**TG 9:0_18:1_18:2**

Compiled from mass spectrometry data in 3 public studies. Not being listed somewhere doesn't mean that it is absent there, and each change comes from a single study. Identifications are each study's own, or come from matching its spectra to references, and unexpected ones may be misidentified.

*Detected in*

adrenal gland (Mus musculus)  1 study
brown adipose tissue (Mus musculus)  1 study
kidney (Mus musculus)  1 study
liver (Mus musculus)  1 study
testis (Mus musculus)  1 study
white adipose tissue (Mus musculus)  1 study
adipose tissue (Mus musculus)  1 study

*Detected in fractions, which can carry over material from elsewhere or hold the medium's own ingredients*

skeletal muscle, mitochondria (Mus musculus)  1 study